# Late versus early growth of Ruegeria pomeroyi DSS-3 on glucose plus acetate

Ruegeria pomeroyi DSS-3, a marine Roseobacter, was grown in batch culture on a mixture of glucose and acetate. Whole-cell proteomes were compared between an early and a late point in the growth cycle. As a batch culture ages, its substrates are drawn down and cells may shift from one carbon source to another and approach stationary phase.

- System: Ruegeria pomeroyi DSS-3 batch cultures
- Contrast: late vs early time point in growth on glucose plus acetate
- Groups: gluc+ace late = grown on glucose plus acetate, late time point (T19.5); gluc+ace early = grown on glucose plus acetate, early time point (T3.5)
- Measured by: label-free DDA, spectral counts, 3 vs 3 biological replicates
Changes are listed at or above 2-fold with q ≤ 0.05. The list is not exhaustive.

Of 2515 proteins compared, 15 were higher and 25 lower in “gluc+ace late” than in “gluc+ace early”.

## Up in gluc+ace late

| gene or accession | protein | fold | replicates agreeing |
| --- | --- | --- | --- |
| SPO0368 | Methylmalonyl-CoA mutase | 20-fold | 3/3 |
| SPO1514 | Uncharacterized protein | 13-fold | 3/3 |
| SPO0112 | Poly(3-hydroxyalkanoate) polymerase family protein | 11-fold | 3/3 |
| SPO3667 |  | 9.1-fold | 3/3 |
| SPO0830 | Xanthine dehydrogenase family protein, small/large subunits | 8.6-fold | 3/3 |
| SPO0362 | Type I secretion target repeat protein | 6.7-fold | 3/3 |
| SPO1508 | Quinoprotein ethanol dehydrogenase | 6.4-fold | 3/3 |
| SPO0235 |  | 6.3-fold | 3/3 |
| SPOA0345 | Oxidoreductase, aldo/keto reductase family | 6.1-fold | 3/3 |
| SPO3287 | Ferric iron ABC transporter, periplasmic ferric iron-binding protein | 5.9-fold | 3/3 |
| SPO3661 | Allophanate hydrolase family protein | 5.3-fold | 3/3 |
| SPO3666 | Oxidoreductase, FAD-binding protein | 5.2-fold | 3/3 |
| SPO3665 | Bacterial extracellular solute-binding protein, family 7 | 2.7-fold | 3/3 |
| SPO0693 | Isobutyryl-CoA dehydrogenase | 2.1-fold | 3/3 |

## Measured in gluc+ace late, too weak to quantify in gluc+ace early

| gene | description | replicates detected |
| --- | --- | --- |
| pqqE | PqqA peptide cyclase | 3/3 |

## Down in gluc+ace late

| id | protein | fold | replicates agreeing |
| --- | --- | --- | --- |
| SPO3364 |  | 20-fold | 3/3 |
| SPO3366 |  | 17-fold | 3/3 |
| SPO1796 | Formate dehydrogenase, alpha subunit, putative | 16-fold | 3/3 |
| SPO0861 |  | 11-fold | 3/3 |
| SPO3365 |  | 11-fold | 3/3 |
| SPO3291 | Branched-chain amino acid ABC transporter, periplasmic branched-chain amino acid binding protein, putative | 11-fold | 3/3 |
| SPO1795 | Formate dehydrogenase, iron-sulfur subunit, putative | 10-fold | 3/3 |
| SPO2433 | TRAP dicarboxylate transporter, DctP subunit, putative | 7.4-fold | 3/3 |
| SPO1565 | Citrate lyase, putative | 6.9-fold | 3/3 |
| SPO3296 | AMP-binding enzyme | 5.5-fold | 3/3 |
| SPO3842 | Rubrerythrin diiron-binding domain-containing protein | 5.5-fold | 3/3 |
| SPO2099 |  | 4.7-fold | 3/3 |
| SPO3016 |  | 4.3-fold | 3/3 |
| SPO0701 |  | 4.1-fold | 3/3 |
| SPO1001 |  | 4-fold | 3/3 |
| SPO1438 | Uncharacterized protein | 4-fold | 3/3 |
| SPO1846 | Branched-chain amino acid ABC transporter, periplasmic substrate-binding protein | 2.9-fold | 3/3 |
| SPO3693 | TRAP dicarboxylate transporter, DctP subunit | 2.9-fold | 3/3 |
| SPO3705 | Branched-chain amino acid ABC transporter, periplasmic branched-chain amino acid-binding protein | 2.5-fold | 3/3 |
| SPO2499 | Uncharacterized protein | 2.4-fold | 3/3 |
| SPO1873 | Pyruvate ferredoxin/flavodoxin oxidoreductase family protein | 2.3-fold | 3/3 |
| SPO0719 |  | 2-fold | 3/3 |

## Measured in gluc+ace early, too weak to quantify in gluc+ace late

| gene | name | replicates detected |
| --- | --- | --- |
| SPO0157 | TROVE domain protein | 3/3 |
| SPO1062 | LysM domain protein | 3/3 |
| SPO1862 | MetFprotein-like protein | 3/3 |

Methylmalonyl-CoA mutase, which acts in the ethylmalonyl-CoA route this bacterium uses to assimilate acetate, rises about 20-fold late in growth. A poly(3-hydroxyalkanoate) polymerase-family protein, linked to carbon storage, rises about 11-fold. Formate dehydrogenase subunits and several periplasmic substrate-binding proteins of transporters fall sharply.